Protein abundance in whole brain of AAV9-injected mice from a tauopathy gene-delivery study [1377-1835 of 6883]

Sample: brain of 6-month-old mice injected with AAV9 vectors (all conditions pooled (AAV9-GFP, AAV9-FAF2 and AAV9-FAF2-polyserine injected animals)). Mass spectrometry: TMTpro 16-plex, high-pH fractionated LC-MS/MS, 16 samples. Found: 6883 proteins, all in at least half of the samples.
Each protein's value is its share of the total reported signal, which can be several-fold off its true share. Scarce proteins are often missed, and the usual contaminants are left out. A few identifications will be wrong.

Chchd3 [Q9CRB9]: 0.018%; Taok1 [Q5F2E8]: 0.018%; Hnrnpc [Q9Z204]: 0.018%; Snrpd2 [P62317]: 0.018%; Hap1 [O35668]: 0.018%; Rbbp7 [Q60973]: 0.018%; Lgi3 [Q8K406]: 0.018%; Vps11 [Q91W86]: 0.018%; Reps1 [O54916]: 0.018%; Gpm6b [P35803]: 0.018%; Rab18 [P35293]: 0.018%; Ppp1r21 [Q3TDD9]: 0.018%; Src [P05480]: 0.018%; Lypla2 [Q9WTL7]: 0.018%; Hcfc1 [Q61191]: 0.018%; Slc9a1 [Q61165]: 0.018%; Rnf214 [Q8BFU3]: 0.018%; Srsf2 [Q62093]: 0.018%; Necap1 [Q9CR95]: 0.018%; Slc27a4 [Q91VE0]: 0.018%; Rps5 [P97461]: 0.018%; Tcerg1 [Q8CGF7]: 0.018%; Mtdh [Q80WJ7]: 0.018%; Pde1b [Q01065]: 0.018%; Hspa1a/Hspa1b [Q61696]: 0.018%; Fxyd6 [Q9D164]: 0.018%; Snx30 [Q8CE50]: 0.018%.
Ptms [Q9D0J8]: 0.018%; Plaa [P27612]: 0.018%; Bzw1 [Q9CQC6]: 0.018%; Ywhab [Q9CQV8]: 0.018%; Enoph1 [Q8BGB7]: 0.018%; H1-5 [P43276]: 0.018%; Golga3 [E9QP99]: 0.018%; Sorbs2 [Q3UTJ2]: 0.018%; Rangap1 [P46061]: 0.018%; Pds5b [F8WHU5]: 0.018%; Larp1 [Q6ZQ58]: 0.018%; Tfg [Q9Z1A1]: 0.018%; Glg1 [Q61543]: 0.018%; Anxa2 [P07356]: 0.018%; Oga [Q9EQQ9]: 0.018%; Uggt1 [Q6P5E4]: 0.018%; Gabarapl2 [P60521]: 0.018%; Exoc4 [O35382]: 0.018%; Nap1l4 [Q78ZA7]: 0.018%; Atp5mj [P56379]: 0.018%; Col6a3 [J3QQ16]: 0.018%; Pank4 [Q80YV4]: 0.018%; Cops5 [O35864]: 0.018%; Wdr91 [Q7TMQ7]: 0.017%; Tanc2 [A2A690]: 0.017%; Cnrip1 [Q5M8N0]: 0.017%; Myl12b [Q3THE2]: 0.017%.
Smarca5 [Q91ZW3]: 0.017%; Rcn2 [Q8BP92]: 0.017%; Cat [P24270]: 0.017%; Ampd3 [O08739]: 0.017%; Timm9 [Q9WV98]: 0.017%; Plch2 [A2AP18]: 0.017%; Fry [E9Q8I9]: 0.017%; Pdp1 [Q3UV70]: 0.017%; Clybl [Q8R4N0]: 0.017%; Akr7a2 [Q8CG76]: 0.017%; Camsap1 [A2AHC3]: 0.017%; Gdap1 [O88741]: 0.017%; Apeh [Q8R146]: 0.017%; Padi2 [Q08642]: 0.017%; Usp8 [Q80U87]: 0.017%; Arfgef3 [Q3UGY8]: 0.017%; Hagh [Q99KB8]: 0.017%; Dgkb [Q6NS52]: 0.017%; Caprin1 [Q60865]: 0.017%; Ykt6 [Q9CQW1]: 0.017%; Numbl [O08919]: 0.017%; Acp1 [Q9D358]: 0.017%; Prkcd [P28867]: 0.017%; Ak5 [Q920P5]: 0.017%; Nedd4 [P46935]: 0.017%; Dnm2 [P39054]: 0.017%; Psmb3 [Q9R1P1]: 0.017%.
Uap1l1 [Q3TW96]: 0.017%; Psma4 [Q9R1P0]: 0.017%; Rida [P52760]: 0.017%; Mesd [Q9ERE7]: 0.017%; Tomm34 [Q9CYG7]: 0.017%; Ablim1 [Q8K4G5]: 0.017%; Nt5c [Q9JM14]: 0.017%; Tbc1d24 [Q3UUG6]: 0.017%; Tagln [P37804]: 0.017%; Cttnbp2 [B9EJA2]: 0.017%; Cops6 [O88545]: 0.017%; Copg1 [Q9QZE5]: 0.017%; Cpne5 [Q8JZW4]: 0.017%; Isyna1 [Q9JHU9]: 0.017%; Gng2 [P63213]: 0.017%; Atp2a3 [Q64518]: 0.017%; Vps29 [Q9QZ88]: 0.017%; Chordc1 [Q9D1P4]: 0.017%; Gabbr1 [Q9WV18]: 0.017%; Hdhd2 [Q3UGR5]: 0.017%; Eif3l [Q8QZY1]: 0.017%; Ipo9 [Q91YE6]: 0.017%; Wdr44 [Q6NVE8]: 0.017%; Ppp1r9a [Q7TN74]: 0.017%; Cast [P51125]: 0.017%; Nwd2 [Q6P5U7]: 0.017%; C2cd2l [Q80X80]: 0.017%.
Arhgap44 [Q5SSM3]: 0.017%; Adcy5 [P84309]: 0.017%; Dhx30 [Q99PU8]: 0.017%; Gsto1 [O09131]: 0.017%; Fth1 [P09528]: 0.017%; Sbds [P70122]: 0.017%; FAM120A [Q6A0A9]: 0.017%; Mbnl1 [Q9JKP5]: 0.017%; Vps52 [Q8C754]: 0.017%; Ubxn6 [Q99PL6]: 0.017%; Dagla [Q6WQJ1]: 0.017%; Synrg [Q5SV85]: 0.017%; Abcd3 [P55096]: 0.017%; Acot1 [O55137]: 0.017%; Hectd1 [Q69ZR2]: 0.017%; Ccdc88a [Q5SNZ0]: 0.017%; Gss [P51855]: 0.017%; Spart [Q8R1X6]: 0.017%; Rb1cc1 [Q9ESK9]: 0.017%; Emc1 [Q8C7X2]: 0.017%; Ube2k [P61087]: 0.017%; Cox7c [P17665]: 0.017%; Pcdh1 [Q8CFX3]: 0.017%; Vbp1 [P61759]: 0.017%; Traf3 [Q60803]: 0.017%; Nceh1 [Q8BLF1]: 0.017%; Atp9a [O70228]: 0.017%.
Ptk2 [P34152]: 0.016%; Fbxo41 [Q6NS60]: 0.016%; Icam5 [Q60625]: 0.016%; Cops3 [O88543]: 0.016%; Stxbp3 [Q60770]: 0.016%; Cdh13 [Q9WTR5]: 0.016%; Fgb [Q8K0E8]: 0.016%; Ubfd1 [Q78JW9]: 0.016%; Map1s [Q8C052]: 0.016%; Kctd16 [Q5DTY9]: 0.016%; Dcun1d2 [Q8BZJ7]: 0.016%; Aifm1 [Q9Z0X1]: 0.016%; Ngef [Q8CHT1]: 0.016%; Kif5a [P33175]: 0.016%; Fah [P35505]: 0.016%; Tfam [P40630]: 0.016%; Abhd12 [Q99LR1]: 0.016%; Tmem65 [Q4VAE3]: 0.016%; Dctn3 [Q9Z0Y1]: 0.016%; Epb41 [P48193]: 0.016%; Ctnna1 [P26231]: 0.016%; Mlc1 [Q8VHK5]: 0.016%; Dync1li2 [Q6PDL0]: 0.016%; Fam177a1 [Q8BR63]: 0.016%; Rpl18a [P62717]: 0.016%; Nup93 [Q8BJ71]: 0.016%; Micu1 [Q8VCX5]: 0.016%.
Tmx3 [Q8BXZ1]: 0.016%; Ctnnd1 [P30999]: 0.016%; Impdh2 [P24547]: 0.016%; Ado [Q6PDY2]: 0.016%; Ehd1 [Q9WVK4]: 0.016%; Ctnnd2 [O35927]: 0.016%; Tsc2 [Q61037]: 0.016%; Cdk18 [Q04899]: 0.016%; Tpm3-rs7 [D3Z2H9]: 0.016%; Dnaja3 [Q99M87]: 0.016%; Esyt1 [Q3U7R1]: 0.016%; Cpt2 [P52825]: 0.016%; Actr10 [Q9QZB7]: 0.016%; Decr1 [Q9CQ62]: 0.016%; Rpl23a [P62751]: 0.016%; Gmfb [Q9CQI3]: 0.016%; Ndufb3 [Q9CQZ6]: 0.016%; Rps7 [P62082]: 0.016%; Psmd11 [Q8BG32]: 0.016%; Acyp1 [P56376]: 0.016%; Rps14 [P62264]: 0.016%; Apmap [Q9D7N9]: 0.016%; Snph [Q80U23]: 0.016%; Rpl31 [P62900]: 0.016%; Asl [Q91YI0]: 0.016%; Elob [P62869]: 0.016%; Pdap1 [Q3UHX2]: 0.016%.
Pgm3 [Q9CYR6]: 0.016%; Acsl3 [Q9CZW4]: 0.016%; Rhot1 [Q8BG51]: 0.016%; Sarnp [Q9D1J3]: 0.016%; Cc2d1a [Q8K1A6]: 0.016%; Snrnp70 [Q62376]: 0.016%; Exoc2 [Q9D4H1]: 0.016%; Tsc1 [Q9EP53]: 0.016%; Epm2aip1 [Q8VEH5]: 0.016%; Arhgef12 [Q8R4H2]: 0.016%; Mia3 [Q8BI84]: 0.016%; Pea15 [Q62048]: 0.016%; Cmpk2 [Q3U5Q7]: 0.016%; Atxn2l [Q7TQH0]: 0.016%; Adgrl3 [Q80TS3]: 0.016%; Magi2 [Q9WVQ1]: 0.016%; Snx5 [Q9D8U8]: 0.016%; Epn2 [Q5NCM5]: 0.016%; Ntm [Q99PJ0]: 0.016%; Xpnpep1 [Q6P1B1]: 0.016%; Csnk2a2 [O54833]: 0.016%; Exoc3 [Q6KAR6]: 0.016%; Ntrk2 [P15209]: 0.016%; Dpp3 [Q99KK7]: 0.016%; Sparcl1 [P70663]: 0.016%; Eif3b [Q8JZQ9]: 0.016%; Gfm1 [Q8K0D5]: 0.016%.
Wbp2 [P97765]: 0.016%; Rplp2 [P99027]: 0.016%; Rae1 [Q8C570]: 0.016%; Lnpep [Q8C129]: 0.016%; Ube2l3 [P68037]: 0.016%; Pcnp [Q6P8I4]: 0.016%; Clmn [Q8C5W0]: 0.016%; Spg7 [Q3ULF4]: 0.016%; Them6 [Q80ZW2]: 0.016%; Fxr1 [Q61584]: 0.015%; Prkacb [P68181]: 0.015%; Abcf2 [Q99LE6]: 0.015%; Hadh [Q61425]: 0.015%; Hsdl2 [Q2TPA8]: 0.015%; Lin7c [O88952]: 0.015%; Adgrb1 [Q3UHD1]: 0.015%; Agfg1 [Q8K2K6]: 0.015%; Itpka [Q8R071]: 0.015%; Dnaja4 [Q9JMC3]: 0.015%; Cryz [P47199]: 0.015%; Ndufb11 [O09111]: 0.015%; Nckipsd [Q9ESJ4]: 0.015%; Mon2 [Q80TL7]: 0.015%; Iscu [Q9D7P6]: 0.015%; Fermt2 [Q8CIB5]: 0.015%; Mtx1 [P47802]: 0.015%; Dzank1 [Q8C008]: 0.015%.
Map2k2 [Q63932]: 0.015%; Specc1 [Q5SXY1]: 0.015%; H2az2/H2az1 [Q3THW5]: 0.015%; Atcay [Q8BHE3]: 0.015%; Sgsm1 [Q8BPQ7]: 0.015%; Rdh14 [Q9ERI6]: 0.015%; Rab1b [Q9D1G1]: 0.015%; Nrbp2 [Q91V36]: 0.015%; Ptprs [B0V2N1]: 0.015%; Sh3gl1 [Q62419]: 0.015%; Rap1gap2 [Q5SVL6]: 0.015%; Syt3 [O35681]: 0.015%; Opa3 [Q505D7]: 0.015%; Csnk2a1 [Q60737]: 0.015%; Get3 [O54984]: 0.015%; Esd [Q9R0P3]: 0.015%; Aldh18a1 [Q9Z110]: 0.015%; Rab35 [Q6PHN9]: 0.015%; Rab21 [P35282]: 0.015%; Ppp2r5a [Q6PD03]: 0.015%; Gng13 [Q9JMF3]: 0.015%; Smarca4 [Q3TKT4]: 0.015%; Sh3kbp1 [Q8R550]: 0.015%; Snx4 [Q91YJ2]: 0.015%; Ptgr2 [Q8VDQ1]: 0.015%; Nomo1 [Q6GQT9]: 0.015%; Pmpca [Q9DC61]: 0.015%.
Epn1 [Q80VP1]: 0.015%; Abcb8 [Q9CXJ4]: 0.015%; Grm2 [Q14BI2]: 0.015%; Jup [Q02257]: 0.015%; Kalrn [A2CG49]: 0.015%; Stxbp5 [Q8K400]: 0.015%; Ylpm1 [Q9R0I7]: 0.015%; Vps4a [Q8VEJ9]: 0.015%; Psma5 [Q9Z2U1]: 0.015%; Phka1 [P18826]: 0.015%; Pik3r4 [Q8VD65]: 0.015%; Qki [Q9QYS9]: 0.015%; Dis3l2 [Q8CI75]: 0.015%; Dnajb4 [Q9D832]: 0.015%; Pnpla8 [Q8K1N1]: 0.015%; Serpina1d [Q00897]: 0.015%; Evi5l [H3BKQ3]: 0.015%; Cpne4 [Q8BLR2]: 0.015%; Cp [Q61147]: 0.015%; Myh4 [Q5SX39]: 0.015%; Eml1 [Q05BC3]: 0.015%; Krt8 [P11679]: 0.015%; Cdh2 [P15116]: 0.015%; Arhgap21 [Q6DFV3]: 0.015%; Grpel1 [Q99LP6]: 0.015%; Vwa5a [Q99KC8]: 0.015%; Sord [Q64442]: 0.015%.
Lxn [P70202]: 0.015%; Gm20521 [D3Z5F7]: 0.015%; Prph [P15331]: 0.015%; Fto [Q8BGW1]: 0.015%; Srrm2 [Q8BTI8]: 0.015%; Vps8 [Q0P5W1]: 0.015%; Reep5 [Q60870]: 0.015%; Arpc3 [Q9JM76]: 0.015%; Elmo2 [Q8BHL5]: 0.015%; Edc4 [Q3UJB9]: 0.015%; Sardh [Q99LB7]: 0.015%; Trappc10 [Q3TLI0]: 0.015%; Acadsb [Q9DBL1]: 0.015%; Nova1 [Q9JKN6]: 0.015%; Pfdn2 [O70591]: 0.015%; Gsr [P47791]: 0.015%; Rhob [P62746]: 0.015%; Rpl17 [Q9CPR4]: 0.015%; Camkk2 [Q8C078]: 0.015%; Ago2 [Q8CJG0]: 0.015%; Cenpv [Q9CXS4]: 0.015%; Phactr1 [Q2M3X8]: 0.015%; Fahd1 [Q8R0F8]: 0.015%; Sar1a [P36536]: 0.015%; Thy1 [P01831]: 0.015%; Akr1b10 [G5E895]: 0.015%; Fn3krp [Q8K274]: 0.015%.
Bag5 [Q8CI32]: 0.015%; Rab12 [P35283]: 0.014%; Dmxl1 [Q6PNC0]: 0.014%; Lman1 [Q9D0F3]: 0.014%; Rab11fip5 [Q8R361]: 0.014%; Plxnb2 [B2RXS4]: 0.014%; Fga [E9PV24]: 0.014%; Stk39 [Q9Z1W9]: 0.014%; Erc1 [Q99MI1]: 0.014%; Smu1 [Q3UKJ7]: 0.014%; Dlgap2 [Q8BJ42]: 0.014%; Usp4 [P35123]: 0.014%; Arf5 [P84084]: 0.014%; Naxd [Q9CZ42]: 0.014%; Etf1 [Q8BWY3]: 0.014%; Dbt [P53395]: 0.014%; Exoc6b [A6H5Z3]: 0.014%; Mtmr2 [Q9Z2D1]: 0.014%; Ppp6r2 [Q8R3Q2]: 0.014%; Eci1 [P42125]: 0.014%; Gnl1 [P36916]: 0.014%; Srpk2 [O54781]: 0.014%; Ptn [P63089]: 0.014%; Atp5mf [P56135]: 0.014%; Baz1b [Q9Z277]: 0.014%; Vac14 [Q80WQ2]: 0.014%; Bsg [P18572]: 0.014%.
Rasa3 [Q60790]: 0.014%; Elavl1 [P70372]: 0.014%; Stam [P70297]: 0.014%; Nrxn2 [E9Q7X7]: 0.014%; Dctn4 [Q8CBY8]: 0.014%; Plcg1 [Q62077]: 0.014%; Drg2 [Q9QXB9]: 0.014%; Bcat1 [P24288]: 0.014%; Diaph1 [O08808]: 0.014%; Iqgap1 [Q9JKF1]: 0.014%; Ly6h [Q9WUC3]: 0.014%; Agap3 [Q8VHH5]: 0.014%; Snx3 [O70492]: 0.014%; Pdlim5 [Q8CI51]: 0.014%; Dnajc13 [G3X922]: 0.014%; Apoo [Q9DCZ4]: 0.014%; Rmdn3 [Q3UJU9]: 0.014%; Ppm1e [Q80TL0]: 0.014%; Lancl1 [O89112]: 0.014%; Clu [Q06890]: 0.014%; Slc4a3 [P16283]: 0.014%; Eif4e [P63073]: 0.014%; Celf2 [Q9Z0H4]: 0.014%; Lrrc59 [Q922Q8]: 0.014%; Efr3a [Q8BG67]: 0.014%; Prex1 [Q69ZK0]: 0.014%; Bcas3 [Q8CCN5]: 0.014%.
Aldh3a2 [P47740]: 0.014%; Ndrg4 [Q8BTG7]: 0.014%; Thnsl1 [Q8BH55]: 0.014%; Adprs [Q8CG72]: 0.014%; Pdpr [Q7TSQ8]: 0.014%; Amer2 [Q8CCJ4]: 0.014%; Braf [P28028]: 0.014%; Slc2a1 [P17809]: 0.014%; Ndufaf2 [Q59J78]: 0.014%; Pls1 [Q3V0K9]: 0.014%; Atl2 [Q6PA06]: 0.014%; Hnrnpll [Q921F4]: 0.014%; Serpina3k [P07759]: 0.014%; Vps13d [B1ART1]: 0.014%; Hdgfl3 [Q9JMG7]: 0.014%; Ube2m [P61082]: 0.014%; Ankfy1 [Q810B6]: 0.014%; Ccdc47 [Q9D024]: 0.014%; Capn5 [O08688]: 0.014%; Anxa3 [O35639]: 0.014%; Ubqln1 [Q8R317]: 0.014%; Chmp4b [Q9D8B3]: 0.014%; Chl1 [P70232]: 0.014%; Clpp [O88696]: 0.014%; Ildr2 [B5TVM2]: 0.014%; Uncharacterized protein C1orf198 homolog (Q8C3W1): 0.014%; Mgll [O35678]: 0.014%.
Supt16h [Q920B9]: 0.014%; Nlgn2 [Q69ZK9]: 0.014%; Pdpk1 [Q9Z2A0]: 0.014%; Syncrip [Q7TMK9]: 0.014%; Slc25a51 [Q5HZI9]: 0.014%; Gna12 [P27600]: 0.014%; Uchl3/Uchl4 [Q9JKB1]: 0.014%; Slc4a1 [P04919]: 0.014%; Tnik [P83510]: 0.014%; Plcb3 [P51432]: 0.014%; Akt3 [Q9WUA6]: 0.014%; Magi1 [Q6RHR9]: 0.014%; Fam98b [Q80VD1]: 0.014%; Mlec [Q6ZQI3]: 0.014%; Srp68 [Q8BMA6]: 0.014%; Dnpep [Q9Z2W0]: 0.014%; Adsl [P54822]: 0.014%; Pnn [O35691]: 0.014%; Ces1c [P23953]: 0.014%; Nbas [E9Q411]: 0.014%; Naa25 [Q8BWZ3]: 0.014%; Stat1 [P42225]: 0.014%; Inpp5f [Q8CDA1]: 0.014%; Impact [O55091]: 0.014%; Tnc [Q80YX1]: 0.014%; Rpl30 [P62889]: 0.014%; Pcyox1 [Q9CQF9]: 0.014%.
Smap1 [Q91VZ6]: 0.014%; Prnp [P04925]: 0.014%; Rabgef1 [Q9JM13]: 0.014%; Rragb [Q6NTA4]: 0.014%; Elp1 [Q7TT37]: 0.014%; Kcnq2 [Q9Z351]: 0.014%; Prune1 [Q8BIW1]: 0.014%; Puf60 [Q3UEB3]: 0.014%; Arrb1 [Q8BWG8]: 0.014%; Sri [Q6P069]: 0.014%; Rpl14 [Q9CR57]: 0.014%; Capn1 [O35350]: 0.013%; Gpsm1 [Q6IR34]: 0.013%; Ppfia4 [B8QI36]: 0.013%; Scrn3 [Q3TMH2]: 0.013%; Necab2 [Q91ZP9]: 0.013%; Plppr4 [Q7TME0]: 0.013%; Rims2 [Q9EQZ7]: 0.013%; Snrpn/Snrpb [P63163]: 0.013%; Erp29 [P57759]: 0.013%; Nop56 [Q9D6Z1]: 0.013%; Gga1 [Q8R0H9]: 0.013%; Abcb7 [Q61102]: 0.013%; Pepd [Q11136]: 0.013%; Vta1 [Q9CR26]: 0.013%; Coro7 [Q9D2V7]: 0.013%; Apool [Q78IK4]: 0.013%.